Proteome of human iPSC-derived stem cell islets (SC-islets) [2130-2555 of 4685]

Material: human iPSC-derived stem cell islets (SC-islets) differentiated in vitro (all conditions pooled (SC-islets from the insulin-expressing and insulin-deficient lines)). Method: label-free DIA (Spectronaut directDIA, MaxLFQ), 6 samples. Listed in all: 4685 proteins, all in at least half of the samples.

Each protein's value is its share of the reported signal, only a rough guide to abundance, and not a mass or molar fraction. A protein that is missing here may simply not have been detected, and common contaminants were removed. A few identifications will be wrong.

rank	gene	accession	protein	share (ppm)
2130	GPC6	Q9Y625	Glypican-6	45
2131	MRPS14	O60783	Small ribosomal subunit protein uS14m	45
2132	AMACR	Q9UHK6	Alpha-methylacyl-CoA racemase	45
2133	DDX42	Q86XP3	ATP-dependent RNA helicase DDX42	45
2134	MACF1	Q9UPN3	Microtubule-actin cross-linking factor 1, isoforms 1/2/3/4/5	45
2135	ALDH1B1	P30837	Aldehyde dehydrogenase X, mitochondrial	44
2136	ARL2BP	Q9Y2Y0	ADP-ribosylation factor-like protein 2-binding protein	44
2137	DCAF1	Q9Y4B6	DDB1- and CUL4-associated factor 1	44
2138	QKI	Q96PU8	KH domain-containing RNA-binding protein QKI	44
2139	RANBP2	P49792	E3 SUMO-protein ligase RanBP2	44
2140	NUDT16L1	Q9BRJ7	Tudor-interacting repair regulator protein	44
2141	MAVS	Q7Z434	Mitochondrial antiviral-signaling protein	44
2142	MFGE8	Q08431	Lactadherin	44
2143	HGH1	Q9BTY7	Protein HGH1 homolog	44
2144	MYDGF	Q969H8	Myeloid-derived growth factor	44
2145	CSNK1A1	P48729	Casein kinase I isoform alpha	44
2146	COL5A2	P05997	Collagen alpha-2(V) chain	44
2147	MRPS27	Q92552	Small ribosomal subunit protein mS27	44
2148	AACS	Q86V21	Acetoacetyl-CoA synthetase	44
2149	CTSH	P09668	Pro-cathepsin H	44
2150	GCLC	P48506	Glutamate--cysteine ligase catalytic subunit	44
2151	EPHX2	P34913	Bifunctional epoxide hydrolase 2	44
2152	RRP12	Q5JTH9	RRP12-like protein	44
2153	AP1M1	Q9BXS5	AP-1 complex subunit mu-1	44
2154	POLDIP2	Q9Y2S7	Polymerase delta-interacting protein 2	44
2155	RTF1	Q92541	RNA polymerase-associated protein RTF1 homolog	44
2156	ARG2	P78540	Arginase-2, mitochondrial	43
2157	LRBA	P50851	Lipopolysaccharide-responsive and beige-like anchor protein	43
2158	MSI2	Q96DH6	RNA-binding protein Musashi homolog 2	43
2159	C11orf98	E9PRG8	Uncharacterized protein C11orf98	43
2160	ZC3H11A	O75152	Zinc finger CCCH domain-containing protein 11A	43
2161	SPTBN2	O15020	Spectrin beta chain, non-erythrocytic 2	43
2162	CDH6	P55285	Cadherin-6	43
2163	TCEAL3	Q969E4	Transcription elongation factor A protein-like 3	43
2164	MIA2	Q96PC5	Melanoma inhibitory activity protein 2	43
2165	GINS3	Q9BRX5	DNA replication complex GINS protein PSF3	43
2166	PNMA1	Q8ND90	Paraneoplastic antigen Ma1	43
2167	EI24	O14681	Etoposide-induced protein 2.4 homolog	43
2168	C1QL3	Q5VWW1	Complement C1q-like protein 3	43
2169	KPNA3	O00505	Importin subunit alpha-4	43
2170	UBA6	A0AVT1	Ubiquitin-like modifier-activating enzyme 6	43
2171	SF3B6	Q9Y3B4	Splicing factor 3B subunit 6	43
2172	RRP15	Q9Y3B9	RRP15-like protein	43
2173	XPO7	Q9UIA9	Exportin-7	43
2174	NUP54	Q7Z3B4	Nucleoporin p54	43
2175	PRSS8	Q16651	Prostasin	43
2176	ARHGEF2	Q92974	Rho guanine nucleotide exchange factor 2	43
2177	DMTN	Q08495	Dematin	43
2178	AHDC1	Q5TGY3	Transcription factor Gibbin	43
2179	FARP1	Q9Y4F1	FERM, ARHGEF and pleckstrin domain-containing protein 1	43
2180	PAM	P19021	Peptidyl-glycine alpha-amidating monooxygenase	43
2181	NUP153	P49790	Nuclear pore complex protein Nup153	43
2182	SEC16A	O15027	Protein transport protein Sec16A	43
2183	PKP3	Q9Y446	Plakophilin-3	43
2184	ZC3HAV1	Q7Z2W4	Zinc finger CCCH-type antiviral protein 1	43
2185	IDE	P14735	Insulin-degrading enzyme	43
2186	RBM12B	Q8IXT5	RNA-binding protein 12B	43
2187	PARVB	Q9HBI1	Beta-parvin	43
2188	TP53I11	O14683	Tumor protein p53-inducible protein 11	42
2189	MAP2K4	P45985	Dual specificity mitogen-activated protein kinase kinase 4	42
2190	VTA1	Q9NP79	Vacuolar protein sorting-associated protein VTA1 homolog	42
2191	YIF1B	Q5BJH7	Protein YIF1B	42
2192	VPS28	Q9UK41	Vacuolar protein sorting-associated protein 28 homolog	42
2193	ADGRG2	Q8IZP9	Adhesion G-protein coupled receptor G2	42
2194	BRD2	P25440	Bromodomain-containing protein 2	42
2195	NDUFA3	O95167	NADH dehydrogenase [ubiquinone] 1 alpha subcomplex subunit 3	42
2196	BPHL	Q86WA6	Serine hydrolase BPHL	42
2197	DNAJC5	Q9H3Z4	DnaJ homolog subfamily C member 5	42
2198	ABCF3	Q9NUQ8	ATP-binding cassette sub-family F member 3	42
2199	WFS1	O76024	Wolframin	42
2200	GALM	Q96C23	Galactose mutarotase	42
2201	UFL1	O94874	E3 UFM1-protein ligase 1	41
2202	NGDN	Q8NEJ9	Neuroguidin	41
2203	POLR2J/POLR2J2/POLR2J3	P52435	DNA-directed RNA polymerase II subunit RPB11-a	41
2204	SEC24C	P53992	Protein transport protein Sec24C	41
2205	NUP88	Q99567	Nuclear pore complex protein Nup88	41
2206	ARID3A	Q99856	AT-rich interactive domain-containing protein 3A	41
2207	MRPL13	Q9BYD1	Large ribosomal subunit protein uL13m	41
2208	NCBP1	Q09161	Nuclear cap-binding protein subunit 1	41
2209	CAMK2D	Q13557	Calcium/calmodulin-dependent protein kinase type II subunit delta	41
2210	THUMPD1	Q9NXG2	THUMP domain-containing protein 1	41
2211	ABHD12	Q8N2K0	Lysophosphatidylserine lipase ABHD12	41
2212	PCDH7	O60245	Protocadherin-7	41
2213	AIDA	Q96BJ3	Axin interactor, dorsalization-associated protein	41
2214	EIF2AK2	P19525	Interferon-induced, double-stranded RNA-activated protein kinase	41
2215	CNPY4	Q8N129	Protein canopy homolog 4	41
2216	CCDC22	O60826	Coiled-coil domain-containing protein 22	41
2217	EMC8	O43402	ER membrane protein complex subunit 8	41
2218	AKAP8L	Q9ULX6	A-kinase anchor protein 8-like	41
2219	SMARCA1	P28370	SWI/SNF-related matrix-associated actin-dependent regulator of chromatin subfamily A member 1	41
2220	PLCXD3	Q63HM9	PI-PLC X domain-containing protein 3	41
2221	LZTFL1	Q9NQ48	Leucine zipper transcription factor-like protein 1	41
2222	UBTD2	Q8WUN7	Ubiquitin domain-containing protein 2	41
2223	COPG2	Q9UBF2	Coatomer subunit gamma-2	41
2224	PIR	O00625	Pirin	41
2225	HPSE	Q9Y251	Heparanase	41
2226	EXOSC3	Q9NQT5	Exosome complex component RRP40	40
2227	ZNF148	Q9UQR1	Zinc finger protein 148	40
2228	KHDRBS2	Q5VWX1	KH domain-containing, RNA-binding, signal transduction-associated protein 2	40
2229	BPNT2	Q9NX62	Golgi-resident adenosine 3',5'-bisphosphate 3'-phosphatase	40
2230	ELP1	O95163	Elongator complex protein 1	40
2231	NUP58	Q9BVL2	Nucleoporin p58/p45	40
2232	ECHDC1	Q9NTX5	Ethylmalonyl-CoA decarboxylase	40
2233	SCD	O00767	Stearoyl-CoA desaturase	40
2234	TGOLN2	O43493	Trans-Golgi network integral membrane protein 2	40
2235	ACOT7	O00154	Cytosolic acyl coenzyme A thioester hydrolase	40
2236	BLVRB	P30043	Flavin reductase (NADPH)	40
2237	GID8	Q9NWU2	Glucose-induced degradation protein 8 homolog	40
2238	RIC8A	Q9NPQ8	Chaperone Ric-8A	40
2239	TRIP10	Q15642	Cdc42-interacting protein 4	40
2240	AQR	O60306	RNA helicase aquarius	40
2241	DOCK7	Q96N67	Dedicator of cytokinesis protein 7	40
2242	LGALS2	P05162	Galectin-2	40
2243	ACOT13	Q9NPJ3	Acyl-coenzyme A thioesterase 13	40
2244	TOMM40	O96008	Mitochondrial import receptor subunit TOM40 homolog	40
2245	PRTFDC1	Q9NRG1	Phosphoribosyltransferase domain-containing protein 1	40
2246	SUGP2	Q8IX01	SURP and G-patch domain-containing protein 2	40
2247	SNX4	O95219	Sorting nexin-4	40
2248	NAXD	Q8IW45	ATP-dependent (S)-NAD(P)H-hydrate dehydratase	40
2249	MTREX	P42285	Exosome RNA helicase MTR4	40
2250	CA2	P00918	Carbonic anhydrase 2	40
2251	GCHFR	P30047	GTP cyclohydrolase 1 feedback regulatory protein	40
2252	SNAP25	P60880	Synaptosomal-associated protein 25	40
2253	PUS1	Q9Y606	Pseudouridylate synthase 1 homolog	40
2254	SCFD1	Q8WVM8	Sec1 family domain-containing protein 1	40
2255	RBMS1/RBMS2	P29558	RNA-binding motif, single-stranded-interacting protein 1	40
2256	BPNT1	O95861	3'(2'),5'-bisphosphate nucleotidase 1	40
2257	PPP3CC	P48454	Serine/threonine-protein phosphatase 2B catalytic subunit gamma isoform	40
2258	GDAP1	Q8TB36	Ganglioside-induced differentiation-associated protein 1	40
2259	ZMAT2	Q96NC0	Zinc finger matrin-type protein 2	40
2260	GOLGA2	Q08379	Golgin subfamily A member 2	40
2261	TM9SF4	Q92544	Transmembrane 9 superfamily member 4	40
2262	NOP10	Q9NPE3	H/ACA ribonucleoprotein complex subunit 3	40
2263	MEAK7	Q6P9B6	MTOR-associated protein MEAK7	40
2264	ARID3B	Q8IVW6	AT-rich interactive domain-containing protein 3B	40
2265	FURIN	P09958	Furin	39
2266	GFM1	Q96RP9	Elongation factor G, mitochondrial	39
2267	DDRGK1	Q96HY6	DDRGK domain-containing protein 1	39
2268	GRIPAP1	Q4V328	GRIP1-associated protein 1	39
2269	ENDOG	Q14249	Endonuclease G, mitochondrial	39
2270	RUFY1	Q96T51	RUN and FYVE domain-containing protein 1	39
2271	TUBA4A	P68366	Tubulin alpha-4A chain	39
2272	GALK1	P51570	Galactokinase	39
2273	PRXL2B	Q8TBF2	Prostamide/prostaglandin F synthase	39
2274	PRKCD	Q05655	Protein kinase C delta type	39
2275	NFKB1	P19838	Nuclear factor NF-kappa-B p105 subunit	39
2276	LRRC40	Q9H9A6	Leucine-rich repeat-containing protein 40	39
2277	MRPS7	Q9Y2R9	Small ribosomal subunit protein uS7m	39
2278	VPS36	Q86VN1	Vacuolar protein-sorting-associated protein 36	39
2279	PPP1R12C	Q9BZL4	Protein phosphatase 1 regulatory subunit 12C	39
2280	PPP2R2A	P63151	Serine/threonine-protein phosphatase 2A 55 kDa regulatory subunit B alpha isoform	39
2281	RBM17	Q96I25	Splicing factor 45	39
2282	REPS1	Q96D71	RalBP1-associated Eps domain-containing protein 1	39
2283	TAB1	Q15750	TGF-beta-activated kinase 1 and MAP3K7-binding protein 1	39
2284	MTIF3	Q9H2K0	Translation initiation factor IF-3, mitochondrial	39
2285	FLRT3	Q9NZU0	Leucine-rich repeat transmembrane protein FLRT3	39
2286	SLX9	Q9NSI2	Ribosome biogenesis protein SLX9 homolog	39
2287	LIMD2	Q9BT23	LIM domain-containing protein 2	39
2288	HS1BP3	Q53T59	HCLS1-binding protein 3	39
2289	ZFPL1	O95159	Zinc finger protein-like 1	39
2290	GUSB	P08236	Beta-glucuronidase	39
2291	FLOT1	O75955	Flotillin-1	39
2292	BRIX1	Q8TDN6	Ribosome biogenesis protein BRX1 homolog	39
2293	VPS18	Q9P253	Vacuolar protein sorting-associated protein 18 homolog	38
2294	ILK	Q13418	Scaffold protein ILK	38
2295	ALDH3A2	P51648	Aldehyde dehydrogenase family 3 member A2	38
2296	ABHD16A	O95870	Phosphatidylserine lipase ABHD16A	38
2297	RAP2B	P61225	Ras-related protein Rap-2b	38
2298	KDM1A	O60341	Lysine-specific histone demethylase 1A	38
2299	SPECC1L	Q69YQ0	Cytospin-A	38
2300	MED8	Q96G25	Mediator of RNA polymerase II transcription subunit 8	38
2301	RWDD4	Q6NW29	RWD domain-containing protein 4	38
2302	EXOSC9	Q06265	Exosome complex component RRP45	38
2303	HMGCS1	Q01581	Hydroxymethylglutaryl-CoA synthase, cytoplasmic	38
2304	ATAD1	Q8NBU5	Outer mitochondrial transmembrane helix translocase	38
2305	XPNPEP1	Q9NQW7	Xaa-Pro aminopeptidase 1	38
2306	HPF1	Q9NWY4	Histone PARylation factor 1	38
2307	GOLM2	Q6P4E1	Protein GOLM2	38
2308	OXA1L	Q15070	Mitochondrial inner membrane protein OXA1L	38
2309	LIN28A	Q9H9Z2	Protein lin-28 homolog A	38
2310	PNKP	Q96T60	Bifunctional polynucleotide phosphatase/kinase	38
2311	ZNF638	Q14966	Zinc finger protein 638	38
2312	CXADR	P78310	Coxsackievirus and adenovirus receptor	38
2313	UBP1	Q9NZI7	Upstream-binding protein 1	38
2314	PGAM5	Q96HS1	Serine/threonine-protein phosphatase PGAM5, mitochondrial	38
2315	NOMO1	Q15155	BOS complex subunit NOMO1	38
2316	PIH1D1	Q9NWS0	PIH1 domain-containing protein 1	38
2317	ZNF22	P17026	Zinc finger protein 22	38
2318	AGPS	O00116	Alkyldihydroxyacetonephosphate synthase, peroxisomal	38
2319	TNKS1BP1	Q9C0C2	182 kDa tankyrase-1-binding protein	38
2320	NES	P48681	Nestin	38
2321	RABGGTA	Q92696	Geranylgeranyl transferase type-2 subunit alpha	38
2322	ARFGEF3	Q5TH69	Brefeldin A-inhibited guanine nucleotide-exchange protein 3	38
2323	THOC1	Q96FV9	THO complex subunit 1	37
2324	YEATS4	O95619	YEATS domain-containing protein 4	37
2325	FUCA1	P04066	Tissue alpha-L-fucosidase	37
2326	ERLIN2	O94905	Erlin-2	37
2327	IFT81	Q8WYA0	Intraflagellar transport protein 81 homolog	37
2328	TTLL12	Q14166	Tubulin--tyrosine ligase-like protein 12	37
2329	IFT74	Q96LB3	Intraflagellar transport protein 74 homolog	37
2330	SEC23IP	Q9Y6Y8	SEC23-interacting protein	37
2331	GIT1	Q9Y2X7	ARF GTPase-activating protein GIT1	37
2332	POGLUT1	Q8NBL1	Protein O-glucosyltransferase 1	37
2333	PXN	P49023	Paxillin	37
2334	PGM5	Q15124	Phosphoglucomutase-like protein 5	37
2335	ASRGL1	Q7L266	Isoaspartyl peptidase/L-asparaginase	37
2336	EXOSC7	Q15024	Exosome complex component RRP42	37
2337	PSEN1	P49768	Presenilin-1	37
2338	PTK7	Q13308	Inactive tyrosine-protein kinase 7	37
2339	PPP1R8	Q12972	Nuclear inhibitor of protein phosphatase 1	37
2340	HDGFL3	Q9Y3E1	Hepatoma-derived growth factor-related protein 3	37
2341	APOBEC2	Q9Y235	C->U-editing enzyme APOBEC-2	37
2342	PPP1R14B	Q96C90	Protein phosphatase 1 regulatory subunit 14B	37
2343	SCPEP1	Q9HB40	Retinoid-inducible serine carboxypeptidase	37
2344	MRPS18B	Q9Y676	Small ribosomal subunit protein mS40	37
2345	NT5E	P21589	5'-nucleotidase	37
2346	LLGL1	Q15334	Lethal(2) giant larvae protein homolog 1	37
2347	IPO8	O15397	Importin-8	36
2348	APPL2	Q8NEU8	DCC-interacting protein 13-beta	36
2349	ALG13	Q9NP73	UDP-N-acetylglucosamine transferase subunit ALG13	36
2350	ECI1	P42126	Enoyl-CoA delta isomerase 1, mitochondrial	36
2351	RABEP1	Q15276	Rab GTPase-binding effector protein 1	36
2352	CDK5	Q00535	Cyclin-dependent kinase 5	36
2353	TRIP4	Q15650	Activating signal cointegrator 1	36
2354	ACO1	P21399	Cytoplasmic aconitate hydratase	36
2355	MICAL1	Q8TDZ2	[F-actin]-monooxygenase MICAL1	36
2356	C11orf68	Q9H3H3	UPF0696 protein C11orf68	36
2357	GTPBP4	Q9BZE4	GTP-binding protein 4	36
2358	RNF40	O75150	E3 ubiquitin-protein ligase BRE1B	36
2359	SDF2	Q99470	Stromal cell-derived factor 2	36
2360	LSM14A	Q8ND56	Protein LSM14 homolog A	36
2361	PTPRF	P10586	Receptor-type tyrosine-protein phosphatase F	36
2362	MCU	Q8NE86	Calcium uniporter protein, mitochondrial	36
2363	RAB21	Q9UL25	Ras-related protein Rab-21	36
2364	MED30	Q96HR3	Mediator of RNA polymerase II transcription subunit 30	36
2365	PPT2	A0A0G2JH76	Isoform of Q9UMR5, HCG1999928, isoform CRA_a	36
2366	MAP1S	Q66K74	Microtubule-associated protein 1S	36
2367	DDX19A	Q9NUU7	ATP-dependent RNA helicase DDX19A	36
2368	PPP4R3A	Q6IN85	Serine/threonine-protein phosphatase 4 regulatory subunit 3A	36
2369	ZPR1	O75312	Zinc finger protein ZPR1	36
2370	NUDT2	P50583	Bis(5'-nucleosyl)-tetraphosphatase [asymmetrical]	36
2371	ACTR1B	P42025	Beta-centractin	36
2372	GOPC	Q9HD26	Golgi-associated PDZ and coiled-coil motif-containing protein	36
2373	BYSL	Q13895	Bystin	36
2374	MAGEL2	Q9UJ55	MAGE-like protein 2	36
2375	PPP2R5D	Q14738	Serine/threonine-protein phosphatase 2A 56 kDa regulatory subunit delta isoform	36
2376	XPO5	Q9HAV4	Exportin-5	36
2377	NCS1	P62166	Neuronal calcium sensor 1	36
2378	DNAJB6	O75190	DnaJ homolog subfamily B member 6	36
2379	PLA2G15	Q8NCC3	Lysosomal phospholipase A and acyltransferase	36
2380	MYO1B	O43795	Unconventional myosin-Ib	36
2381	ARL1	P40616	ADP-ribosylation factor-like protein 1	36
2382	MVD	P53602	Diphosphomevalonate decarboxylase	36
2383	PLS1	Q14651	Plastin-1	36
2384	PALLD	Q8WX93	Palladin	36
2385	FMR1	Q06787	Fragile X messenger ribonucleoprotein 1	36
2386	VTI1A	Q96AJ9	Vesicle transport through interaction with t-SNAREs homolog 1A	36
2387	MAX	P61244	Protein max	36
2388	ACAD9	Q9H845	Complex I assembly factor ACAD9, mitochondrial	36
2389	AAGAB	Q6PD74	Alpha- and gamma-adaptin-binding protein p34	36
2390	TTC38	Q5R3I4	Tetratricopeptide repeat protein 38	36
2391	PRPF6	O94906	Pre-mRNA-processing factor 6	36
2392	UBE2D1	P51668	Ubiquitin-conjugating enzyme E2 D1	36
2393	VMP1	Q96GC9	Vacuole membrane protein 1	36
2394	SH3PXD2B	A1X283	SH3 and PX domain-containing protein 2B	36
2395	MRPL9	Q9BYD2	Large ribosomal subunit protein bL9m	35
2396	EPB41	P11171	Protein 4.1	35
2397	ERMP1	Q7Z2K6	Endoplasmic reticulum metallopeptidase 1	35
2398	HIKESHI	Q53FT3	Protein Hikeshi	35
2399	PLOD1	Q02809	Procollagen-lysine,2-oxoglutarate 5-dioxygenase 1	35
2400	FAM169A	Q9Y6X4	Soluble lamin-associated protein of 75 kDa	35
2401	NOL4/NOL4L	O94818	Nucleolar protein 4	35
2402	DACH1	Q9UI36	Dachshund homolog 1	35
2403	AKAP8	O43823	A-kinase anchor protein 8	35
2404	DNAJC7	A0A6I8PIK4	Isoform of Q99615, DnaJ homolog subfamily C member 7	35
2405	ATP5MJ	P56378	ATP synthase F(0) complex subunit j, mitochondrial	35
2406	NUP205	Q92621	Nuclear pore complex protein Nup205	35
2407	SRC	P12931	Proto-oncogene tyrosine-protein kinase Src	35
2408	NECAP1	Q8NC96	Adaptin ear-binding coat-associated protein 1	35
2409	ATP13A1	Q9HD20	Endoplasmic reticulum transmembrane helix translocase	35
2410	ATP6V0D1	P61421	V-type proton ATPase subunit d 1	35
2411	HSCB	Q8IWL3	Iron-sulfur cluster co-chaperone protein HscB	35
2412	CUL4A	Q13619	Cullin-4A	35
2413	HNF1B	P35680	Hepatocyte nuclear factor 1-beta	35
2414	CUL4B	Q13620	Cullin-4B	35
2415	WASL	O00401	Actin nucleation-promoting factor WASL	35
2416	SYP	P08247	Synaptophysin	35
2417	LRRFIP2	Q9Y608	Leucine-rich repeat flightless-interacting protein 2	35
2418	AVEN	Q9NQS1	Cell death regulator Aven	35
2419	DMAP1	Q9NPF5	DNA methyltransferase 1-associated protein 1	35
2420	BAG1	Q99933	BAG family molecular chaperone regulator 1	35
2421	CLUH	O75153	Clustered mitochondria protein homolog	35
2422	PPP1R21	Q6ZMI0	Protein phosphatase 1 regulatory subunit 21	35
2423	EXOSC6	Q5RKV6	Exosome complex component MTR3	35
2424	LAMA1	P25391	Laminin subunit alpha-1	35
2425	PHAX	Q9H814	Phosphorylated adapter RNA export protein	35
2426	PML	P29590	Protein PML	35
2427	STX6	O43752	Syntaxin-6	35
2428	CUL1	Q13616	Cullin-1	35
2429	PPP2R1B	P30154	Serine/threonine-protein phosphatase 2A 65 kDa regulatory subunit A beta isoform	35
2430	CCDC51	Q96ER9	Mitochondrial potassium channel	35
2431	MRPL30	Q8TCC3	Large ribosomal subunit protein uL30m	35
2432	SMPDL3A	Q92484	Cyclic GMP-AMP phosphodiesterase SMPDL3A	35
2433	PAK1	Q13153	Serine/threonine-protein kinase PAK 1	35
2434	DNMT3A	Q9Y6K1	DNA (cytosine-5)-methyltransferase 3A	35
2435	GPX8	Q8TED1	Probable glutathione peroxidase 8	34
2436	TAX1BP3	O14907	Tax1-binding protein 3	34
2437	DERPC	P0CG12	Decreased expression in renal and prostate cancer protein	34
2438	CRELD2	Q6UXH1	Protein disulfide isomerase CRELD2	34
2439	SMARCA5	O60264	SWI/SNF-related matrix-associated actin-dependent regulator of chromatin subfamily A member 5	34
2440	PAXBP1	Q9Y5B6	PAX3- and PAX7-binding protein 1	34
2441	GNAS	P63092	Guanine nucleotide-binding protein G(s) subunit alpha isoforms short	34
2442	NDUFA10	O95299	NADH dehydrogenase [ubiquinone] 1 alpha subcomplex subunit 10, mitochondrial	34
2443	MPZL1	O95297	Myelin protein zero-like protein 1	34
2444	ZNF219	Q9P2Y4	Zinc finger protein 219	34
2445	CDC26	Q8NHZ8	Anaphase-promoting complex subunit CDC26	34
2446	GOLGA5	Q8TBA6	Golgin subfamily A member 5	34
2447	AGR3	Q8TD06	Anterior gradient protein 3	34
2448	GATAD2A	Q86YP4	Transcriptional repressor p66-alpha	34
2449	FDXR	P22570	NADPH:adrenodoxin oxidoreductase, mitochondrial	34
2450	ACYP2	P14621	Acylphosphatase-2	34
2451	P3H1	Q32P28	Prolyl 3-hydroxylase 1	34
2452	DNAAF5	Q86Y56	Dynein axonemal assembly factor 5	34
2453	PDIA5	Q14554	Protein disulfide-isomerase A5	34
2454	WTAP	Q15007	Pre-mRNA-splicing regulator WTAP	34
2455	MAN2A1	Q16706	Alpha-mannosidase 2	34
2456	DLG3	Q92796	Disks large homolog 3	34
2457	BRD9	Q9H8M2	Bromodomain-containing protein 9	34
2458	SOX5	P35711	Transcription factor SOX-5	34
2459	POLR1G	O15446	DNA-directed RNA polymerase I subunit RPA34	34
2460	NUP160	Q12769	Nuclear pore complex protein Nup160	34
2461	MEN1	O00255	Menin	34
2462	TMEM109	Q9BVC6	Voltage-gated monoatomic cation channel TMEM109	34
2463	PDZD11	Q5EBL8	PDZ domain-containing protein 11	34
2464	STXBP2	Q15833	Syntaxin-binding protein 2	34
2465	BUD31	P41223	Protein BUD31 homolog	34
2466	NUBPL	Q8TB37	Iron-sulfur cluster transfer protein NUBPL	34
2467	SH3KBP1	Q96B97	SH3 domain-containing kinase-binding protein 1	34
2468	CLASP1	Q7Z460	CLIP-associating protein 1	34
2469	APLP2	Q06481	Amyloid beta precursor like protein 2	34
2470	ASS1	P00966	Argininosuccinate synthase	34
2471	EMC2	Q15006	ER membrane protein complex subunit 2	33
2472	GNL3	Q9BVP2	Guanine nucleotide-binding protein-like 3	33
2473	ELAPOR1	Q6UXG2	Endosome/lysosome-associated apoptosis and autophagy regulator 1	33
2474	METAP1	P53582	Methionine aminopeptidase 1	33
2475	DHX36	Q9H2U1	ATP-dependent DNA/RNA helicase DHX36	33
2476	HABP4	Q5JVS0	Intracellular hyaluronan-binding protein 4	33
2477	RNASEH2A	O75792	Ribonuclease H2 subunit A	33
2478	PBX1	P40424	Pre-B-cell leukemia transcription factor 1	33
2479	DNAJC19	Q96DA6	Mitochondrial import inner membrane translocase subunit TIM14	33
2480	PPP1R10	Q96QC0	Serine/threonine-protein phosphatase 1 regulatory subunit 10	33
2481	GNAI3	P08754	Guanine nucleotide-binding protein G(i) subunit alpha-3	33
2482	SULT1E1	P49888	Sulfotransferase 1E1	33
2483	ARFGEF2	Q9Y6D5	Brefeldin A-inhibited guanine nucleotide-exchange protein 2	33
2484	GADD45GIP1	Q8TAE8	Large ribosomal subunit protein mL64	33
2485	SUPT5H	O00267	Transcription elongation factor SPT5	33
2486	TOX4	O94842	TOX high mobility group box family member 4	33
2487	TARBP2	Q15633	RISC-loading complex subunit TARBP2	33
2488	TBL1X	O60907	F-box-like/WD repeat-containing protein TBL1X	33
2489	GBF1	Q92538	Golgi-specific brefeldin A-resistance guanine nucleotide exchange factor 1	33
2490	USE1	Q9NZ43	Vesicle transport protein USE1	33
2491	DCAF7	P61962	DDB1- and CUL4-associated factor 7	33
2492	KYAT3	Q6YP21	Kynurenine--oxoglutarate transaminase 3	33
2493	NIPSNAP3A	Q9UFN0	Protein NipSnap homolog 3A	33
2494	ZNF346	Q9UL40	Zinc finger protein 346	33
2495	DDX39A	O00148	ATP-dependent RNA helicase DDX39A	33
2496	FUCA2	Q9BTY2	Plasma alpha-L-fucosidase	33
2497	DDX47	Q9H0S4	Probable ATP-dependent RNA helicase DDX47	33
2498	ELOA	Q14241	Elongin-A	33
2499	NUP107	P57740	Nuclear pore complex protein Nup107	33
2500	TRUB1	Q8WWH5	Pseudouridylate synthase TRUB1	33
2501	ADA	P00813	Adenosine deaminase	33
2502	DNAJB12	Q9NXW2	DnaJ homolog subfamily B member 12	33
2503	MMTAG2	Q9BU76	Multiple myeloma tumor-associated protein 2	33
2504	UBLCP1	Q8WVY7	Ubiquitin-like domain-containing CTD phosphatase 1	33
2505	OS9	Q13438	Protein OS-9	33
2506	BORCS7	Q96B45	BLOC-1-related complex subunit 7	32
2507	SEZ6L2	Q6UXD5	Seizure 6-like protein 2	32
2508	GCH1	P30793	GTP cyclohydrolase 1	32
2509	LGALSL	Q3ZCW2	Galectin-related protein	32
2510	GATD1	Q8NB37	Glutamine amidotransferase-like class 1 domain-containing protein 1	32
2511	GEMIN5	Q8TEQ6	Gem-associated protein 5	32
2512	ARSL	P51690	Arylsulfatase L	32
2513	CETN2	P41208	Centrin-2	32
2514	COMMD9	Q9P000	COMM domain-containing protein 9	32
2515	PRMT6	Q96LA8	Protein arginine N-methyltransferase 6	32
2516	PDCD11	Q14690	Protein RRP5 homolog	32
2517	PTER	Q96BW5	N-acetyltaurine hydrolase	32
2518	MRPL18	Q9H0U6	Large ribosomal subunit protein uL18m	32
2519	TCEAL4	Q96EI5	Transcription elongation factor A protein-like 4	32
2520	POLD2	P49005	DNA polymerase delta subunit 2	32
2521	ARL6IP5	O75915	PRA1 family protein 3	32
2522	CYP51A1	Q16850	Lanosterol 14-alpha demethylase	32
2523	RILPL1	Q5EBL4	RILP-like protein 1	32
2524	CREG1	O75629	Protein CREG1	32
2525	TATDN1	Q6P1N9	Deoxyribonuclease TATDN1	32
2526	ABI2	Q9NYB9	Abl interactor 2	32
2527	GPD1L	Q8N335	Glycerol-3-phosphate dehydrogenase 1-like protein	32
2528	VAC14	Q08AM6	Protein VAC14 homolog	32
2529	CGGBP1	Q9UFW8	CGG triplet repeat-binding protein 1	32
2530	CELF4	Q9BZC1	CUGBP Elav-like family member 4	32
2531	LCP1	P13796	Plastin-2	32
2532	PDS5A	Q29RF7	Sister chromatid cohesion protein PDS5 homolog A	32
2533	AGMAT	Q9BSE5	Guanidino acid hydrolase, mitochondrial	32
2534	PYCARD	Q9ULZ3	Apoptosis-associated speck-like protein containing a CARD	32
2535	CMBL	Q96DG6	Carboxymethylenebutenolidase homolog	32
2536	RAB9B	Q9NP90	Ras-related protein Rab-9B	32
2537	TMED2	Q15363	Transmembrane emp24 domain-containing protein 2	32
2538	XPC	Q01831	DNA repair protein complementing XP-C cells	32
2539	ADNP	Q9H2P0	Activity-dependent neuroprotector homeobox protein	32
2540	VPS45	Q9NRW7	Vacuolar protein sorting-associated protein 45	32
2541	ZC3HAV1L	Q96H79	Zinc finger CCCH-type antiviral protein 1-like	31
2542	GTF2E2	P29084	Transcription initiation factor IIE subunit beta	31
2543	BLOC1S3	Q6QNY0	Biogenesis of lysosome-related organelles complex 1 subunit 3	31
2544	PIGK	Q92643	GPI-anchor transamidase	31
2545	DNAJC17	Q9NVM6	DnaJ homolog subfamily C member 17	31
2546	RPF2	Q9H7B2	Ribosome production factor 2 homolog	31
2547	PAPOLA	P51003	Poly(A) polymerase alpha	31
2548	SPAG9	O60271	C-Jun-amino-terminal kinase-interacting protein 4	31
2549	NAA25	Q14CX7	N-alpha-acetyltransferase 25, NatB auxiliary subunit	31
2550	IRF3	Q14653	Interferon regulatory factor 3	31
2551	GOLPH3L	Q9H4A5	Golgi phosphoprotein 3-like	31
2552	CRIP2	P52943	Cysteine-rich protein 2	31
2553	CDK9	P50750	Cyclin-dependent kinase 9	31
2554	PEX19	P40855	Peroxisomal biogenesis factor 19	31
2555	GTF3C3	Q9Y5Q9	General transcription factor 3C polypeptide 3	31